## C-type LECtin (CELE_F28B4.3) in Caenorhabditis elegans

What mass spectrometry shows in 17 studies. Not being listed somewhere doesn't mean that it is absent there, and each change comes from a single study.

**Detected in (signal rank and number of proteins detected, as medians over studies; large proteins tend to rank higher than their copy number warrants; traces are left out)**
- whole body (Caenorhabditis elegans with Salmonella enterica) | rank 49 of 320 (1 study)
- intestine | rank 140 of 2100 (1 study)
- larva | rank 360 of 3300 (1 study)
- young adult | rank 540 of 5200 (2 studies, 260 to 820)
- whole animal | rank 610 of 4100 (2 studies, 530 to 690)
- whole body | rank 680 of 4900 (4 studies, 63 to 1100)
- whole organism | rank 1000 of 4100 (4 studies, 980 to 1000)
- adult worm | rank 900 of 2100 (1 study)

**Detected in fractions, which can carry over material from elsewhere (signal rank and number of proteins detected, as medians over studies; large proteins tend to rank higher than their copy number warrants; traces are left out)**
- whole-animal lysate, soluble fraction | rank 540 of 4000 (1 study)

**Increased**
- mobility class C vs mobility class A — single whole aged Caenorhabditis elegans worms — 1.9× (n=10)
- mobility class C vs mobility class B — single whole aged Caenorhabditis elegans worms — 1.9× (n=10)
- UV-B (60 mJ/cm2, 6 h) vs mock treatment — whole L1 larvae of Caenorhabditis elegans (wild type N2) — 1.5× (n=5)
- L3 larvae (exiting dauer) vs dauer larvae — whole daf-2(e1370) mutant Caenorhabditis elegans larvae — 940× (n=3)
- day 5 vs day 1 of adulthood, wild type — whole adult C. elegans worms — 2× (n=4)

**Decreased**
- ufd-3 mutant vs wild type — whole Caenorhabditis elegans worms — 1.6× (n=3)
- tif-1A RNAi vs control RNAi at adult day 12 — whole adult Caenorhabditis elegans worms fed E. coli HT115 — 1.8× (n=5)

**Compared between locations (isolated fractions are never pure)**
- gonad vs intestine, single-worm tissue — Caenorhabditis elegans — 550× lower (n=6)
- gonad vs intestine — Caenorhabditis elegans — quantified only in intestine (n=3)